== PLOD3, Multifunctional procollagen lysine hydroxylase and glycosyltransferase LH3 in Homo sapiens (entries 1 to 268 of 1072) ==

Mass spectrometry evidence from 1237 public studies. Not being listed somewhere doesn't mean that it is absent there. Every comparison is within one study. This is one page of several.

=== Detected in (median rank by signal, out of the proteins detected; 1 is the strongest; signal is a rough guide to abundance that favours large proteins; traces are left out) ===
- OMM2.3 cells  #72 of 3300 (1 study)
- HBLAK cells  #80 of 2400 (1 study)
- HCCLM3 cells  #190 of 5800 (1 study)
- RH36 cells  #180 of 4300 (1 study)
- SF188 cells  #150 of 2800 (1 study)
- BT-549 cells  #270 of 5900 (4 studies, 190 to 450)
- Tig120 fibroblasts  #210 of 3500 (1 study)
- iPSC-derived endothelial cells  #300 of 6700 (1 study)
- NCH82 cells  #190 of 2600 (1 study)
- HepaRG cells  #160 of 1800 (1 study)
- MDA-MB-435 cells  #170 of 2000 (1 study)
- SK-MEL-28 cells  #340 of 7000 (2 studies, 310 to 360)
- VM-Cub-1 cells  #200 of 2400 (1 study)
- hepatic stellate cells  #340 of 6400 (1 study)
- SaOS-2 cells  #310 of 5400 (2 studies, 170 to 460)
- 451Lu cells  #270 of 4000 (1 study)
- RD cells (Homo sapiens with Enterovirus A71)  #230 of 2600 (1 study)
- Hs 578T cells  #360 of 5600 (2 studies, 300 to 400)
- lung alveoli  #200 of 1700 (1 study)
- liver sinusoidal endothelial cells  #430 of 6800 (1 study)
- placenta barrier model  #440 of 7000 (1 study)
- OE33 cells  #360 of 4600 (2 studies, 310 to 410)
- bone marrow-derived mesenchymal stromal cells  #140 of 650 (1 study)
- N/TERT-1 keratinocytes  #450 of 6900 (1 study)
- DKFZ-BT66 cells  #410 of 5700 (1 study)
- osteoblasts  #460 of 7100 (1 study)
- A375R cells  #420 of 5600 (1 study)
- SW1710 cells  #280 of 2500 (1 study)
- GSC456 glioblastoma stem cells  #470 of 7000 (1 study)
- bone marrow mesenchymal stem cells  #420 of 5500 (2 studies, 300 to 550)
- 1321N1 cells  #600 of 11000 (1 study)
- iPSC-derived cardioids  #390 of 4600 (1 study)
- SK-N-SH cells  #340 of 3300 (1 study)
- OVSAHO cells  #410 of 5000 (1 study)
- pericytes  #480 of 6500 (1 study)
- lentoid bodies  #560 of 8700 (1 study)
- internal thoracic artery endothelial cells  #330 of 3000 (1 study)
- MD55A3 cells  #530 of 7700 (1 study)
- DKFZ-BT40 cells  #470 of 5600 (1 study)
- 3D bone model  #360 of 3300 (1 study)
- choroid plexus organoids  #500 of 6300 (1 study)
- UPMM2 cells  #340 of 3000 (1 study)
- BxPC-3 cells  #370 of 3300 (3 studies, 370 to 1200)
- valve interstitial cells  #560 of 7600 (1 study)
- Huh7 cells (Homo sapiens with MERS coronavirus)  #530 of 6900 (1 study)
- bone marrow stromal stem cells  #400 of 3700 (1 study)
- QH cells  #390 of 3500 (1 study)
- MEL202 R625G-DEG cells  #590 of 7900 (1 study)
- fibroblasts (Homo sapiens with Human betaherpesvirus 5)  #560 of 6900 (1 study)
- UPMM3 cells  #390 of 3200 (1 study)
- RD cells  #610 of 7700 (2 studies, 410 to 800)
- myospheres  #350 of 2500 (1 study)
- OKF6/TERT1 cells  #450 of 4100 (1 study)
- 92-1 cells  #380 of 2900 (1 study)
- fibroblasts (Homo sapiens with Murine respirovirus)  #600 of 7300 (1 study)
- brain microvascular endothelial cells  #490 of 4900 (5 studies, 380 to 870)
- fibroblasts  #540 of 5700 (6 studies, 270 to 720)
- blood outgrowth endothelial cells  #660 of 8300 (1 study)
- HFF-1 cells (Homo sapiens with Human betaherpesvirus 5)  #520 of 5100 (1 study)
- pleura  #540 of 5500 (1 study)
- proximal tubular epithelial cells  #590 of 6400 (1 study)
- U251 cells  #540 of 5400 (3 studies, 430 to 610)
- WM239A cells  #620 of 7200 (1 study)
- pericytes (Homo sapiens with Human immunodeficiency virus 1 with Severe acute respiratory syndrome coronavirus 2)  #600 of 6500 (1 study)
- SW1463 cells  #690 of 8600 (1 study)
- osteosarcoma cells  #640 of 7100 (1 study)
- SK-N-SH cells (Homo sapiens with West Nile virus)  #430 of 3200 (1 study)
- liver endothelial cells  #700 of 8400 (1 study)
- aortic smooth muscle cells  #550 of 5300 (1 study)
- mesenchymal stem cells  #530 of 4800 (4 studies, 340 to 1000)
- prostate tumor orthograft (Homo sapiens with Mus musculus)  #420 of 3000 (1 study)
- HSMM-C3 cells  #490 of 4100 (1 study)
- H4 cells  #550 of 5100 (1 study)
- astrocytes (Homo sapiens with Human immunodeficiency virus 1 with Severe acute respiratory syndrome coronavirus 2)  #580 of 5600 (1 study)
- pericytes (Homo sapiens with Severe acute respiratory syndrome coronavirus 2)  #620 of 6500 (1 study)
- SK-MEL-239 cells  #530 of 4700 (1 study)
- THP-1 macrophages (Homo sapiens with Vaccinia virus)  #660 of 7200 (1 study)
- tumor pericytes  #590 of 5600 (1 study)
- low-grade serous ovarian cancer cells  #460 of 3400 (1 study)
- 1BR3-hTERT cells  #680 of 7400 (1 study)
- kidney tubular epithelial cells  #760 of 9200 (1 study)
- H226 cells  #450 of 3100 (1 study)
- giant cell tumor of bone cells  #670 of 7000 (1 study)
- astrocytes  #510 of 4000 (3 studies, 430 to 1100)
- astrocytes (Homo sapiens with Severe acute respiratory syndrome coronavirus 2)  #600 of 5600 (1 study)
- cholangiocytes  #700 of 7500 (1 study)
- SK-N-SH cells (Homo sapiens with Japanese encephalitis virus)  #460 of 3200 (1 study)
- Huh7 cells (Homo sapiens with SARS coronavirus)  #660 of 6500 (1 study)
- hTERT-BJ-5ta fibroblasts  #400 of 2300 (1 study)
- cardiac endothelial cells  #770 of 8400 (1 study)
- U1 cells (Homo sapiens with Human immunodeficiency virus 1)  #670 of 6400 (1 study)
- cancer-associated fibroblasts  #690 of 6700 (2 studies, 270 to 1100)
- Hep3B2.1-7 cells  #680 of 6600 (1 study)
- A375 cells  #640 of 5800 (15 studies, middle half 380 to 740)
- TIG-3 cells  #700 of 6700 (1 study)
- A-498 cells  #630 of 5300 (2 studies, 300 to 950)
- melanoma  #740 of 7300 (3 studies, 330 to 1800)
- WI-38 cells  #450 of 2500 (1 study)
- lung adenocarcinoma cells  #760 of 7100 (2 studies, 310 to 1200)
- DAOY cells  #700 of 5900 (2 studies, 620 to 770)
- KURAMOCHI cells  #640 of 5100 (1 study)
- cultured adipocytes  #710 of 6000 (1 study)
- midbrain organoids  #730 of 6300 (1 study)
- endothelial cells  #480 of 2700 (2 studies, 420 to 530)
- lung endothelial cells  #860 of 8500 (1 study)
- bone marrow mesenchymal stromal cells  #650 of 4800 (2 studies, 600 to 700)
- BJ-5ta cells  #760 of 6400 (1 study)
- foreskin fibroblasts  #530 of 3000 (3 studies, 520 to 600)
- HFFF-TERT fibroblasts (Homo sapiens with Human betaherpesvirus 5)  #810 of 7000 (2 studies, 780 to 840)
- kidney endothelial cells  #900 of 8500 (1 study)
- iPSC-derived myoblasts  #740 of 5700 (1 study)
- MO3.13 cells  #420 of 1800 (4 studies, 180 to 510)
- LM3 cells  #730 of 5300 (1 study)
- IMR-90 cells  #870 of 7500 (1 study)
- KCNR cells  #960 of 8700 (1 study)
- PEO1 cells  #820 of 6300 (1 study)
- AC16 cells  #830 of 6500 (2 studies, 730 to 920)
- HFFF2 cells  #840 of 6700 (1 study)
- aqueous humor  #400 of 1500 (2 studies, 190 to 620)
- NCI-H23 cells  #800 of 6100 (2 studies, 580 to 1000)
- endothelial colony forming cells  #950 of 8300 (1 study)
- RPMI-8226 cells  #740 of 4900 (3 studies, 740 to 1200)
- dermal fibroblasts  #780 of 5300 (10 studies, middle half 540 to 950)
- renal proximal tubular epithelial cells (Homo sapiens with BK polyomavirus)  #930 of 7500 (1 study)
- SUM159PT cells  #800 of 5600 (5 studies, 390 to 1800)
- CHME3 cells  #660 of 3800 (1 study)
- UPMD2 cells  #600 of 3200 (1 study)
- SK-MEL-2 cells  #880 of 6600 (1 study)
- SNU-423 cells  #880 of 6600 (1 study)
- LS180 cells  #1100 of 11000 (1 study)
- MRC-5 cells (Homo sapiens with Simian adenovirus Y25 with Severe acute respiratory syndrome coronavirus 2)  #840 of 5900 (1 study)
- HFFF2 cells (Homo sapiens with Human betaherpesvirus 5)  #900 of 6800 (1 study)
- PSN1 cells  #1000 of 8900 (1 study)
- SGBS preadipocytes  #560 of 2600 (1 study)
- aortic endothelial cells  #860 of 6100 (2 studies, 670 to 1100)
- macrophages  #660 of 3600 (2 studies, 310 to 1000)
- SK-N-SH cells (Homo sapiens with Severe acute respiratory syndrome coronavirus 2)  #750 of 4600 (1 study)
- SH-SY5Y cells  #940 of 7300 (14 studies, middle half 620 to 1500)
- SCC-25 cells  #630 of 3300 (1 study)
- coronary artery smooth muscle cells  #660 of 3600 (2 studies, 610 to 720)
- 22Rv1 cells  #800 of 5100 (8 studies, middle half 620 to 1100)
- intestinal organoid monolayers (Homo sapiens with microbial community)  #890 of 6300 (1 study)
- TT cells  #1000 of 8100 (1 study)
- Huh7 cells  #940 of 7000 (12 studies, middle half 700 to 1300)
- jejunal enteroids  #920 of 6700 (1 study)
- brain endothelial cells  #1000 of 8500 (1 study)
- renal proximal tubular epithelial cells  #980 of 7500 (1 study)
- gingival fibroblasts (Homo sapiens with Human alphaherpesvirus 1)  #820 of 5200 (1 study)
- dental pulp stem cells  #750 of 4400 (1 study)
- HUVEC  #890 of 6000 (7 studies, 440 to 1100)
- cervical squamous cell carcinoma cells  #910 of 6300 (1 study)
- iPSC-derived astrocytes  #950 of 6800 (4 studies, 240 to 1500)
- Mast97 cells  #1100 of 8700 (1 study)
- fibroblasts (Homo sapiens with human cytomegalovirus)  #950 of 6600 (1 study)
- NCI-H1568 cells  #990 of 7200 (1 study)
- SU.86.86 cells  #1000 of 7900 (1 study)
- C-28/I2 cells  #730 of 3800 (1 study)
- RT-112 cells  #600 of 2600 (2 studies, 440 to 760)
- adipose-derived stem cells  #660 of 3100 (1 study)
- SCaBER cells  #870 of 5400 (1 study)
- induced hepatocytes  #910 of 5900 (1 study)
- skin fibroblasts  #760 of 4100 (9 studies, middle half 670 to 930)
- HFF-1 cells (Homo sapiens with Monkeypox virus)  #660 of 3000 (1 study)
- Ewing sarcoma cells  #1000 of 7300 (1 study)
- monocyte-derived macrophages  #790 of 4300 (9 studies, middle half 650 to 890)
- glioblastoma stem cells  #650 of 2900 (2 studies, 390 to 910)
- glioblastoma cells  #860 of 5000 (6 studies, 240 to 1100)
- HFFF-TERT fibroblasts (Homo sapiens with Vaccinia virus)  #1000 of 6900 (2 studies, 760 to 1300)
- cultured cancer cells  #1100 of 8300 (1 study)
- trophectoderm stem cells  #670 of 3000 (1 study)
- testicular peritubular cells  #620 of 2600 (2 studies, 500 to 740)
- temporal artery  #800 of 4200 (1 study)
- HFFF-TERT fibroblasts  #1000 of 6900 (2 studies, 880 to 1200)
- MRC-5 cells  #740 of 3500 (3 studies, 560 to 2200)
- HT-29 cells  #1100 of 7500 (5 studies, 960 to 2900)
- H1299 cells  #1100 of 7300 (3 studies, 800 to 1800)
- KMS-34 cells  #860 of 4700 (1 study)
- ARPE-19 cells  #1000 of 6600 (2 studies, 690 to 1300)
- NCI-H1650 cells  #730 of 3300 (1 study)
- OECM-1 cells  #1000 of 6700 (1 study)
- HLE-B3 cells  #870 of 4600 (1 study)
- LP-1 cells  #1200 of 8100 (1 study)
- MAST109 cells  #1200 of 8700 (1 study)
- GAMG cells  #1100 of 7000 (2 studies, 960 to 1200)
- cardiac fibroblasts  #730 of 3200 (2 studies, 710 to 740)
- dermal lymphatic endothelial cells  #880 of 4600 (1 study)
- N/TERT keratinocytes  #890 of 4700 (1 study)
- THP-1 macrophages  #900 of 4800 (9 studies, middle half 820 to 1000)
- limbal epithelial stem cells  #830 of 4100 (1 study)
- ABC-1 cells  #750 of 3300 (1 study)
- dermal microvascular endothelial cells  #1100 of 6700 (2 studies, 1000 to 1100)
- HPNE cells  #920 of 4900 (1 study)
- skin dermal-epidermal junction  #400 of 920 (1 study)
- granulosa cells  #830 of 4000 (4 studies, 340 to 980)
- Calu-3 cells  #1100 of 7400 (2 studies, 1000 to 1200)
- neuroepithelial stem cells  #760 of 3200 (1 study)
- EA.hy926 cells  #1200 of 7900 (2 studies, 1000 to 1300)
- OVCAR-8 cells  #1000 of 6000 (3 studies, 980 to 1300)
- LN-229 cells  #600 of 2000 (2 studies, 520 to 670)
- Flp-In T-REx 293 cells  #1200 of 8300 (1 study)
- iPSC-derived macrophages  #910 of 4500 (4 studies, 310 to 1400)
- HFF-1 cells  #940 of 4700 (4 studies, 620 to 1400)
- myoblasts (Homo sapiens with Zika virus)  #790 of 3300 (1 study)
- bladder cancer cell lines  #970 of 4900 (1 study)
- SW480 cells  #1100 of 6700 (8 studies, middle half 680 to 1400)
- CaOV3 cells  #990 of 5000 (1 study)
- T24 cells  #920 of 4400 (4 studies, 550 to 1200)
- tumor-associated macrophages  #950 of 4700 (2 studies, 500 to 1400)
- UT-7 cells  #1100 of 5900 (1 study)
- prostate cancer organoids  #1200 of 7100 (1 study)
- Huh7 cells (Homo sapiens with Severe acute respiratory syndrome coronavirus 2)  #1100 of 5900 (2 studies, 970 to 1200)
- iPSC-derived cardiac cells  #1200 of 6800 (1 study)
- liver metastasis  #1200 of 7000 (1 study)
- Hs68 cells  #480 of 1200 (1 study)
- MIA PaCa-2 cells  #1100 of 5600 (10 studies, middle half 690 to 1200)
- ERα-CALUX cells  #980 of 4700 (1 study)
- cytotrophoblast progenitor cells  #770 of 2900 (1 study)
- HMC3 cells  #1300 of 8100 (2 studies, 770 to 1800)
- LS1034 cells  #1300 of 7900 (1 study)
- HUVEC-CS cells  #1100 of 5900 (1 study)
- U937 cells  #1100 of 5400 (6 studies, 550 to 2000)
- ES-2 cells  #1000 of 4800 (1 study)
- umbilical vein endothelial cells  #940 of 4100 (6 studies, 360 to 1400)
- intestine  #750 of 2600 (1 study)
- mesangial cells  #1200 of 6800 (1 study)
- meibomian gland carcinoma cells  #910 of 3800 (1 study)
- skin tumor  #1200 of 6500 (1 study)
- HFFF-TERT fibroblasts (Homo sapiens with human cytomegalovirus)  #1100 of 5800 (1 study)
- alveoli  #560 of 1400 (1 study)
- 786-O cells  #600 of 1600 (3 studies, 69 to 600)
- vertebra bone marrow  #1100 of 5400 (1 study)
- MFM223 and MDA-MB-231 cells  #1200 of 6900 (1 study)
- AML cells  #1200 of 6000 (3 studies, 960 to 1800)
- coronary artery endothelial cells  #940 of 3900 (4 studies, 590 to 1200)
- Mono-Mac-6 cells  #1200 of 6000 (1 study)
- HepG2 cells  #1200 of 5800 (21 studies, middle half 970 to 1500)
- luminal progenitor cells  #1200 of 5800 (1 study)
- BT40 cells  #1000 of 4600 (1 study)
- endometrial stromal cells  #540 of 1300 (1 study)
- iPSC-derived astrocytes (Homo sapiens with JC polyomavirus)  #1300 of 7600 (1 study)
- PNT1A cells  #1100 of 5300 (1 study)
- THP-1 cells  #1000 of 4400 (20 studies, middle half 710 to 1300)
- MM6 cells  #1200 of 5900 (1 study)
- THP-1 cells (Homo sapiens with Semliki Forest virus)  #1100 of 4900 (1 study)
- MUTZ-3 cells  #1000 of 4200 (1 study)
- NB1 cells  #1400 of 8300 (2 studies, 900 to 1900)
- olfactory neuroepithelial cells  #840 of 2900 (1 study)
- bronchial epithelial cells (Homo sapiens with Severe acute respiratory syndrome coronavirus 2)  #1100 of 5400 (1 study)
- bile duct  #1100 of 4600 (1 study)
- MelJuSo cells  #1100 of 5000 (2 studies, 680 to 1500)
- myoblasts  #810 of 2700 (2 studies)
- SK-BR-3 cells  #1200 of 5700 (2 studies, 1000 to 1300)
- A549 cells (Homo sapiens with Human adenovirus C serotype 5)  #1200 of 5600 (1 study)
- SiHa cells (Homo sapiens with Human papillomavirus type 16)  #990 of 3900 (1 study)
- Calu-3 cells (Homo sapiens with Severe acute respiratory syndrome coronavirus 2)  #1400 of 7400 (4 studies, 1300 to 1400)
- U-87 MG cells  #1100 of 5200 (4 studies, 1100 to 1200)
- WPMY-1 cells  #880 of 3100 (1 study)
- PLB-985 cells  #1200 of 5900 (1 study)
- 1411H cells  #730 of 2100 (1 study)
- NCI-H1975 cells  #1200 of 5500 (2 studies, 1000 to 1400)
- skeletal muscle myotubes  #930 of 3400 (2 studies, 800 to 1100)
- amnion  #740 of 2100 (1 study)
- urothelial cells  #1400 of 7500 (1 study)
- pelvis bone marrow  #1200 of 5500 (1 study)
- SCC13 cells  #1100 of 4400 (1 study)
- KM12SM cells  #1300 of 6700 (1 study)
- KYSE-270 cells  #1500 of 8300 (1 study)
- SK-MEL-147 cells  #1400 of 8000 (1 study)